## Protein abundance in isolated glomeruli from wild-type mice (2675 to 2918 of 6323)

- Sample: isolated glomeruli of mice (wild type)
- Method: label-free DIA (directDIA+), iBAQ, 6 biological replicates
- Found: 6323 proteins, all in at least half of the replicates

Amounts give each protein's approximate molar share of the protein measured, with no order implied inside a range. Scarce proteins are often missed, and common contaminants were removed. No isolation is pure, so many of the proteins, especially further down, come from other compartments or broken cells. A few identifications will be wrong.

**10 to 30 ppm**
Gene,Name
Aadat,"Kynurenine/alpha-aminoadipate aminotransferase, mitochondrial"
Acad10,Acyl-CoA dehydrogenase family member 10
Acad8,"Isobutyryl-CoA dehydrogenase, mitochondrial"
Acot8,Acyl-coenzyme A thioesterase 8
Acsm5,"Acyl-coenzyme A synthetase ACSM5, mitochondrial"
Adprs,ADP-ribosylhydrolase ARH3
Agps,"Alkyldihydroxyacetonephosphate synthase, peroxisomal"
Alkbh5,RNA demethylase ALKBH5
Ap1g1,AP-1 complex subunit gamma-1
Apool,MICOS complex subunit Mic27
Arhgap27,Rho GTPase-activating protein 27
Atrx,Transcriptional regulator ATRX
Aup1,Lipid droplet-regulating VLDL assembly factor AUP1
Bcl7c,B-cell CLL/lymphoma 7 protein family member C
Bmpr2,Bone morphogenetic protein receptor type-2
Brd4,Bromodomain-containing protein 4
Cacna2d2,Voltage-dependent calcium channel subunit alpha-2/delta-2
Cc2d1a,Coiled-coil and C2 domain-containing protein 1A
Ccdc127,Coiled-coil domain-containing protein 127
Ccdc71l,Coiled-coil domain containing 71 like
Cd5l,CD5 antigen-like
Cdh5,Cadherin-5
Cep83,Centrosomal protein of 83 kDa
Cherp,Calcium homeostasis endoplasmic reticulum protein
Clasp2,CLIP-associating protein 2
Clpp,"ATP-dependent Clp protease proteolytic subunit, mitochondrial"
Comtd1,Catechol O-methyltransferase domain-containing protein 1
Cops3,COP9 signalosome complex subunit 3
Cp,Ceruloplasmin
Crtc3,CREB-regulated transcription coactivator 3
Cse1l,Exportin-2
Ctbp2,C-terminal-binding protein 2
Ctsa,Lysosomal protective protein
Cygb,Cytoglobin
Cyp2d22,Cytochrome P450
Denr,Density-regulated protein
Derl2,Derlin-2
Dis3l2,DIS3-like exonuclease 2
Dnlz,DNL-type zinc finger protein
Drg1,Developmentally-regulated GTP-binding protein 1
Dtd2,D-aminoacyl-tRNA deacylase 2
Dtx3l,E3 ubiquitin-protein ligase DTX3L
Eif2ak2,"Interferon-induced, double-stranded RNA-activated protein kinase"
Eif4g3,Eukaryotic translation initiation factor 4 gamma 3
Ensa,Alpha-endosulfine
Erap1,Endoplasmic reticulum aminopeptidase 1
Exosc6,Exosome complex component MTR3
Fhit,Bis(5'-adenosyl)-triphosphatase
Flnc,Filamin-C
Fzd7,Frizzled-7
Galk2,N-acetylgalactosamine kinase
Gatad2a,Transcriptional repressor p66 alpha
Gclc,Glutamate--cysteine ligase catalytic subunit
Glyctk,Glycerate kinase
Gm2a,Ganglioside GM2 activator
Gnb4,Guanine nucleotide-binding protein subunit beta-4
Golga3,Golgin subfamily A member 3
Golim4,Golgi integral membrane protein 4
Gorasp2,Golgi reassembly-stacking protein 2
Gsk3a,Glycogen synthase kinase-3 alpha
Gss,Glutathione synthetase
Gstt1,Glutathione S-transferase theta-1
Gtf2e2,General transcription factor IIE subunit 2
Haao,"3-hydroxyanthranilate 3,4-dioxygenase"
Hdac7,Histone deacetylase 7
Hmga2,High mobility group protein HMGI-C
Hpca,Neuron-specific calcium-binding protein hippocalcin
Hsd17b12,Very-long-chain 3-oxoacyl-CoA reductase
Htatsf1,17S U2 SnRNP complex component HTATSF1
Idi1,Isopentenyl-diphosphate Delta-isomerase 1
Ifi211,Interferon-activable protein 211
Ikbkb,Inhibitor of nuclear factor kappa-B kinase subunit beta
Inka1,PAK4-inhibitor INKA1
Iws1,Protein IWS1 homolog
Ksr1,Kinase suppressor of Ras 1
Lcmt1,Leucine carboxyl methyltransferase 1
Lmo4,LIM domain transcription factor LMO4
Lrrc20,Leucine-rich repeat-containing protein 20
Lzts2,Leucine zipper putative tumor suppressor 2
Marchf5,E3 ubiquitin-protein ligase MARCHF5
Med4,Mediator of RNA polymerase II transcription subunit 4
Morf4l2,Mortality factor 4-like protein 2
Mpo,Myeloperoxidase
Msrb3,"Methionine-R-sulfoxide reductase B3, mitochondrial"
Mta1,Metastasis-associated protein MTA1
Myh4,Myosin-4
Nab1,NGFI-A-binding protein 1
Ndel1,Nuclear distribution protein nudE-like 1
Nfkb2,Nuclear factor NF-kappa-B p100 subunit
Nop2,28S rRNA (cytosine-C(5))-methyltransferase
Nub1,NEDD8 ultimate buster 1
Nubpl,Iron-sulfur cluster transfer protein NUBPL
Nucb2,Nucleobindin-2
Nudt16,U8 snoRNA-decapping enzyme
Nxf1,Nuclear RNA export factor 1
Oard1,ADP-ribose glycohydrolase OARD1
Oplah,5-oxoprolinase
Optn,Optineurin
Otub1,Ubiquitin thioesterase OTUB1
Otud7b,OTU domain-containing protein 7B
Oxsr1,Serine/threonine-protein kinase OSR1
P2rx7,P2X purinoceptor 7
Pacs1,Phosphofurin acidic cluster sorting protein 1
Pafah1b1,Platelet-activating factor acetylhydrolase IB subunit beta
Pak4,Serine/threonine-protein kinase PAK 4
Paxx,Protein PAXX
Pfkl,"ATP-dependent 6-phosphofructokinase, liver type"
Pfkm,"ATP-dependent 6-phosphofructokinase, muscle type"
Pipox,Peroxisomal sarcosine oxidase
Plaat3,Phospholipase A and acyltransferase 3
Plekha1,Pleckstrin homology domain-containing family A member 1
Pmpca,Mitochondrial-processing peptidase subunit alpha
Polr2e,"DNA-directed RNA polymerases I, II, and III subunit RPABC1"
Polr3f,DNA-directed RNA polymerase III subunit RPC6
Pomp,Proteasome maturation protein
Ppm1h,Protein phosphatase 1H
Ppp1r14b,Protein phosphatase 1 regulatory subunit 14B
Psmd3,26S proteasome non-ATPase regulatory subunit 3
Ptprm,Receptor-type tyrosine-protein phosphatase mu
Q3TQI7,Splicing factor C9orf78 homolog
Rab23,Ras-related protein Rab-23
Rab9a,Ras-related protein Rab-9A
Ramac,RNA guanine-N7 methyltransferase activating subunit
Rmdn3,Regulator of microtubule dynamics protein 3
Rnmt,mRNA cap guanine-N(7) methyltransferase
Rraga,Ras-related GTP-binding protein A
Rsl24d1,Probable ribosome biogenesis protein RLP24
Sart3,"Spliceosome associated factor 3, U4/U6 recycling protein"
Scrn2,Secernin-2
Sec23ip,SEC23-interacting protein
Serpine2,Glia-derived nexin
Sigirr,Single Ig IL-1-related receptor
Slc12a7,Solute carrier family 12 member 7
Smad2,Mothers against decapentaplegic homolog 2
Smug1,Single-strand selective monofunctional uracil DNA glycosylase
Snx21,Sorting nexin-21
Sod3,Extracellular superoxide dismutase [Cu-Zn]
Ssu72,RNA polymerase II subunit A C-terminal domain phosphatase SSU72
Stat3,Signal transducer and activator of transcription 3
Strip1,Striatin-interacting protein 1
Strn3,Striatin-3
Sumo1,Small ubiquitin-related modifier 1
Swap70,Switch-associated protein 70
Taf13,Transcription initiation factor TFIID subunit 13
Tanc1,Protein TANC1
Tbc1d1,TBC1 domain family member 1
Tbc1d10b,TBC1 domain family member 10B
Tesl1,Testin
Them6,Protein THEM6
Timm29,Mitochondrial import inner membrane translocase subunit Tim29
Tpd52,Tumor protein D52
Ubqln2,Ubiquilin-2
Ubqln4,Ubiquilin-4
Uggt1,UDP-glucose:glycoprotein glucosyltransferase 1
Uprt,Uracil phosphoribosyltransferase homolog
Ushbp1,Harmonin-binding protein USHBP1
Yju2,Splicing factor YJU2
Zfp65,Zfp71-rs1 protein
Zfpl1,Zinc finger protein-like 1
Znf800,Zinc finger protein 800

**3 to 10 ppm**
Gene,Name
Abcd3,ATP-binding cassette sub-family D member 3
Akr1b7,Aldo-keto reductase family 1 member B7
Amot,Angiomotin
Amotl1,Angiomotin-like protein 1
Apeh,Acylamino-acid-releasing enzyme
Aplp2,Amyloid beta precursor like protein 2
Arid1b,AT-rich interactive domain-containing protein 1B
Arl6,ADP-ribosylation factor-like protein 6
Baz1b,Tyrosine-protein kinase BAZ1B
Borcs6,BLOC-1-related complex subunit 6
Ccdc25,Coiled-coil domain-containing protein 25
Ccdc90b,"Coiled-coil domain-containing protein 90B, mitochondrial"
Cd36,Platelet glycoprotein 4
Cdkn2aipnl,CDKN2AIP N-terminal-like protein
Commd1,COMM domain-containing protein 1
Copb1,Coatomer subunit beta
Coq9,"Ubiquinone biosynthesis protein COQ9, mitochondrial"
Cox7a2l,"Cytochrome c oxidase subunit 7A2-like, mitochondrial"
Cpm,Carboxypeptidase M
Cstf2t,Cleavage stimulation factor subunit 2 tau variant
Dars1,"Aspartate--tRNA ligase, cytoplasmic"
Dhrs7b,Dehydrogenase/reductase SDR family member 7B
Ece1,Endothelin-converting enzyme 1
Echdc2,"Enoyl-CoA hydratase domain-containing protein 2, mitochondrial"
Ecsit,"Evolutionarily conserved signaling intermediate in Toll pathway, mitochondrial"
Eml3,Echinoderm microtubule-associated protein-like 3
Exoc4,Exocyst complex component 4
Exosc3,Exosome complex component RRP40
Fchsd2,F-BAR and double SH3 domains protein 2
Fnbp1,Formin-binding protein 1
Gimap3,GTPase IMAP family member 3
Glyat,Glycine N-acyltransferase
Hcls1,Hematopoietic lineage cell-specific protein
Iah1,Isoamyl acetate-hydrolyzing esterase 1 homolog
Ighv1-5,Immunoglobulin heavy variable V1-5
Itga7,Integrin alpha-7
Lamtor4,Ragulator complex protein LAMTOR4
Mbd1,Methyl-CpG-binding domain protein 1
Mpc2,Mitochondrial pyruvate carrier 2
Mpi,Mannose-6-phosphate isomerase
Mre11,Double-strand break repair protein MRE11
Mrpl15,Large ribosomal subunit protein uL15m
Mrps22,Small ribosomal subunit protein mS22
Mtres1,Mitochondrial transcription rescue factor 1
Mzt2,Mitotic-spindle organizing protein 2
Ndrg3,Protein NDRG3
Nhsl3,NHS-like protein 3
Nop53,Ribosome biogenesis protein NOP53
Nup43,Nucleoporin Nup43
Osbpl9,Oxysterol-binding protein-related protein 9
Pard6g,Partitioning defective 6 homolog gamma
Pcdh12,Protocadherin-12
Pdcd2l,Programmed cell death protein 2-like
Pex19,Peroxisomal biogenesis factor 19
Pmvk,Phosphomevalonate kinase
Prkce,Protein kinase C epsilon type
Pts,6-pyruvoyl tetrahydrobiopterin synthase
Rasl11a,Ras-like protein family member 11A
Rasl12,Ras-like protein family member 12
Rbm15,RNA-binding protein 15
Rbsn,Rabenosyn-5
Rbx1,E3 ubiquitin-protein ligase RBX1
Rmdn1,Regulator of microtubule dynamics protein 1
Rnf20,E3 ubiquitin-protein ligase BRE1A
Rpia,Ribose-5-phosphate isomerase
Sardh,"Sarcosine dehydrogenase, mitochondrial"
Scarf1,Scavenger receptor class F member 1
Sephs2,"Selenide, water dikinase 2"
Serpinc1,Antithrombin-III
Smad5,Mothers against decapentaplegic homolog 5
Stk25,Serine/threonine-protein kinase 25
Taf4,TATA-box binding protein associated factor 4
Tamm41,"Phosphatidate cytidylyltransferase, mitochondrial"
Tars1,"Threonine--tRNA ligase 1, cytoplasmic"
Tbc1d10a,TBC1 domain family member 10A
Tbl2,Transducin beta-like protein 2
Thoc1,THO complex subunit 1
Tulp3,Tubby-related protein 3
Umod,Uromodulin
Wdr5,WD repeat-containing protein 5
Wdr70,WD repeat-containing protein 70
Wrnip1,ATPase WRNIP1
Ybx3,Y-box-binding protein 3
Yif1b,Protein YIF1B